== Cog8, Conserved oligomeric Golgi complex subunit 8 in Drosophila melanogaster ==

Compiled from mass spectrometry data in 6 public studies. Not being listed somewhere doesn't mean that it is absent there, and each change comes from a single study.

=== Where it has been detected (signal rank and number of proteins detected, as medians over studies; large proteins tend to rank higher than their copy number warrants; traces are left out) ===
- male accessory gland	rank 900 of 1500 (1 study)
- S2R+ cells	rank 2200 of 4200 (1 study)
- prepupa	rank 3100 of 6900 (1 study)
- testis	rank 3100 of 5700 (1 study)

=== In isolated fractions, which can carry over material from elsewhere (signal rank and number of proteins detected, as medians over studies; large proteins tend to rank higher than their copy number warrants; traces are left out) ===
- S2 cells, lipid droplets	rank 570 of 4100 (1 study)

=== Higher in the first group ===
- POLγ exonuclease-deficient mtDNA mutator vs tamas wild-type control — fat body of third instar Drosophila melanogaster larvae — 1.6× (n=4)